**Plasma lipid changes in human metabolic syndrome versus healthy controls (positive-ion mode)**

Blood plasma from adults with metabolic syndrome, taken at their first study visit, was compared with plasma from healthy controls by reversed-phase LC-MS lipidomics in positive-ion mode. Metabolic syndrome is defined by a cluster of abdominal obesity, high triglycerides, low HDL cholesterol, raised fasting glucose and raised blood pressure.

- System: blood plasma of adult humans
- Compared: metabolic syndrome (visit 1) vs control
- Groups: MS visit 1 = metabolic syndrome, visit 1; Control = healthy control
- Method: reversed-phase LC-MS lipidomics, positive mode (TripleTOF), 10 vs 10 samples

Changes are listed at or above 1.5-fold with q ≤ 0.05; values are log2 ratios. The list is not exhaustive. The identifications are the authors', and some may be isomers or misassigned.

Of 310 compounds tested, 8 were higher and 5 lower in “MS visit 1” than in “Control”.

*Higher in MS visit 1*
TG 46:0: +1.0; TG 54:1: +0.9; TG 50:5: +0.8; TG 52:6: +0.7; TG 52:0: +0.7; TG 50:4: +0.7; TG 52:1: +0.6; TG 52:5: +0.6.

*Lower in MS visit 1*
LPC 26:0: -1.2; LPC 22:1: -1.0; LPC 22:0: -0.9; LPC 19:0: -0.8; LPC 18:1: -0.7.

Several triglycerides, including TG 46:0, 54:1 and 52:0, are higher in patients, which fits the high triglycerides that are one criterion of the syndrome. Several lysophosphatidylcholines are lower in patients, among them LPC 18:1 and very-long-chain species such as LPC 26:0 and 22:0. Lower plasma LPC has repeatedly been linked to obesity and insulin resistance.